Danio rerio jam3b, Junctional adhesion molecule 3B

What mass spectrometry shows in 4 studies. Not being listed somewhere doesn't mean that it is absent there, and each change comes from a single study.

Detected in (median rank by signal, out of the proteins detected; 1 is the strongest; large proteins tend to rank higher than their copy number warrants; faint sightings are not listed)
  embryo [#2500 of 7700 (1 study)]
  ventricle [#2600 of 5000 (1 study)]
  atrium [#3300 of 5300 (1 study)]
  larva [#3700 of 6000 (1 study)]
  PAC2 cells [#4000 of 6400 (1 study)]

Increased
  day 28 (late stationary phase) vs day 4 (early exponential phase), in zebrafish PAC2 embryonic cell line cultured cells: 1.6-fold (n=3)